## Pleckstrin homology domain-containing family A member 8 (Plekha8), Mus musculus

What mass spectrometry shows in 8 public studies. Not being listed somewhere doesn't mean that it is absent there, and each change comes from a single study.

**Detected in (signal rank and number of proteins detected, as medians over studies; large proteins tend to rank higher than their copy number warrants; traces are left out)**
- round spermatids — #3100 of 7000 (1 study)
- spermatocytes — #3600 of 7000 (1 study)
- spermatogonia — #3900 of 7300 (1 study)
- liver — #4000 of 6900 (2 studies, 2500 to 5400)
- embryonic stem cells — #5000 of 7200 (1 study)

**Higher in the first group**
- wild-type C. rodentium-attached cells (6 dpi) vs uninfected — EpCAM+ colonic epithelial cells sorted from distal colon of C57BL/6 mice — 1.4-fold (n=3)
- CRM12 C. rodentium-attached cells (6 dpi) vs uninfected — EpCAM+ colonic epithelial cells sorted from distal colon of C57BL/6 mice — 1.3-fold (n=3)
- high-fat diet vs normal chow diet — liver of mice — 2.1-fold (n=8)
- zygotene vs leptotene spermatocytes — sorted male germ cells from mouse testis — 1.9-fold (n=3)

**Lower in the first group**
- Ndufs4 knockout vs non-targeting control — allograft tumors of mouse melanoma cells grown in C57BL/6 mice — 1.4-fold (n=4)

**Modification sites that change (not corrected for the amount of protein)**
- S210 phosphorylation (Q80W71): human ULK1 re-expression vs vector control, both starved in HBSS — ULK1/ULK2 double knockout mouse embryonic fibroblasts — 11-fold higher (n=5)